**Dgkk (Diacylglycerol kinase) in Mus musculus [F6UUZ3]**

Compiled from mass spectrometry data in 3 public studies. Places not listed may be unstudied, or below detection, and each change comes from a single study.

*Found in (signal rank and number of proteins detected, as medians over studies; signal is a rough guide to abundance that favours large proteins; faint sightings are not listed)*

- full-grown oocytes | rank 1800 of 4200 (1 study)
- mini-oocytes | rank 2500 of 6000 (1 study)

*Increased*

- 24 h starvation vs untreated — cultured Kras-driven mouse cancer cells (PMXS vector control line) — 1.8x (n=3)
- postnatal day 15 vs day 10 — oocytes isolated from mouse ovaries — 3.4x (n=6)

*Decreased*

- 4F mini-oocytes (day 21) vs in vivo fully grown oocytes — oocyte-like cells (mini-oocytes) induced in culture from mouse embryonic stem cells vs fully grown oocytes collected from ovaries of mice — 1.6x (n=3)
- 8F mini-oocytes (day 21) vs in vivo fully grown oocytes — oocyte-like cells (mini-oocytes) induced in culture from mouse embryonic stem cells vs fully grown oocytes collected from ovaries of mice — 2.1x (n=3)
- postnatal day 10 vs day 5 — oocytes isolated from mouse ovaries — 5.1x (n=6)